CTHT_0026420 Ubiquitin carboxyl-terminal hydrolase-like protein in Chaetomium thermophilum

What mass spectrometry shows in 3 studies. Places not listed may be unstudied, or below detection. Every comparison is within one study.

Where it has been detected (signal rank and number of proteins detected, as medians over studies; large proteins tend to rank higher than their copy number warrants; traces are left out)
  mycelium [rank 360 of 3700 (1 study)]
  cultured cells [rank 1500 of 5000 (1 study)]

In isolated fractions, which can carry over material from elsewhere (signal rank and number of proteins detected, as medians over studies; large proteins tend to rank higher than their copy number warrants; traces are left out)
  cultured cells, high-molecular-weight SEC fractions [rank 500 of 3000 (1 study)]